== Effect of siRNA knockdown on the proteome of human brown adipocytes ==

Brown adipocytes were differentiated in culture from supraclavicular preadipocytes of several adult donors. Cells from each donor were transfected with either a targeting siRNA or a scrambled control siRNA. The study centres on ependymin-related protein 1 (EPDR1), a secreted protein of brown fat cells that the authors link to thermogenic adipogenesis.

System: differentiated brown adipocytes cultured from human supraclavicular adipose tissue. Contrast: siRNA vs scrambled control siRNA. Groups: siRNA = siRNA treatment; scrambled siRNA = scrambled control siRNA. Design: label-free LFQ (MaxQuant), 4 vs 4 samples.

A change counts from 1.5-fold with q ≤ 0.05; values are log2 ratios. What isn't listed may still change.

Of 2866 proteins tested, 1 was higher and 6 lower in “siRNA” than in “scrambled siRNA”.

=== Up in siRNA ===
gene_name	name	log2_fold_change	same_direction_in
AHNAK2	Protein AHNAK2	+0.6	4/4

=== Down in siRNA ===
gene	protein	log2_fold_change	same_direction_in
EPDR1	Mammalian ependymin-related protein 1	-1.6	4/4
STBD1	Starch-binding domain-containing protein 1	-1.2	4/4
MVD	Diphosphomevalonate decarboxylase	-1.0	4/4
ACSS2	Acetyl-coenzyme A synthetase, cytoplasmic	-0.9	4/4
PLIN1	Perilipin-1	-0.8	4/4
ALDH1L1	Cytosolic 10-formyltetrahydrofolate dehydrogenase	-0.7	4/4

EPDR1 shows the largest decrease, which is consistent with it being the knockdown target. Perilipin-1, cytosolic acetyl-CoA synthetase and mevalonate decarboxylase fall more modestly; these proteins take part in lipid-droplet formation, lipogenesis and sterol synthesis, all features of adipocyte maturation. Donors differ in how fully their cells differentiate, and one donor's control cells already resemble the knocked-down cells, so these modest shifts should be read cautiously.